Title: VIT_01s0146g00070 (Ketoreductase domain-containing protein) in Vitis vinifera [D7U5Y1]

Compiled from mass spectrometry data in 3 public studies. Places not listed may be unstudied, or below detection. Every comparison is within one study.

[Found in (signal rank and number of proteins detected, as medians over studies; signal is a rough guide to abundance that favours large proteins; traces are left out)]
berry skin; no. 700 of 1000 (1 study)
leaf petiole (Vitis vinifera with Grapevine red blotch virus); no. 1700 of 4000 (1 study)
leaf petiole; no. 1800 of 3900 (1 study)

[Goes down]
berry mesocarp of Niagara Rosada grapevine | post-veraison vs pre-veraison | quantified only in Pre-veraison (n=3)
berry mesocarp of Niagara Rosada grapevine | post-veraison vs veraison | quantified only in Veraison (n=3)